# egal-1 (Egalitarian protein homolog), Caenorhabditis elegans

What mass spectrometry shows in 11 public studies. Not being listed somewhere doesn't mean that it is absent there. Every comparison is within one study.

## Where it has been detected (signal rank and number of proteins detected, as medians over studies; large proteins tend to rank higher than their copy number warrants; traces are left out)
young adult; no. 1500 of 5200 (2 studies, 1300 to 1700)
L4 larva; no. 2400 of 6000 (1 study)
whole animal; no. 2500 of 5000 (3 studies, 2400 to 3200)
larva; no. 2200 of 3300 (1 study)
whole body; no. 2800 of 5300 (4 studies, 1900 to 3400)

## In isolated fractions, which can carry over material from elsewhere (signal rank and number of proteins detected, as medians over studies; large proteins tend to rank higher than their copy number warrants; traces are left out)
L4 larva, mitochondria; no. 1200 of 5900 (1 study)

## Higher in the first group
L3 larvae (exiting dauer) vs dauer larvae [whole daf-2(e1370) mutant Caenorhabditis elegans larvae]: 4.8× (n=3)

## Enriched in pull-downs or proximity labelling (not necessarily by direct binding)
UV-crosslinked vs non-crosslinked oligo(dT) capture, vhl-1(ok161) mutant [oligo(dT) pull-downs from young adult vhl-1(ok161) mutant Caenorhabditis elegans worms]: 140× (n=2)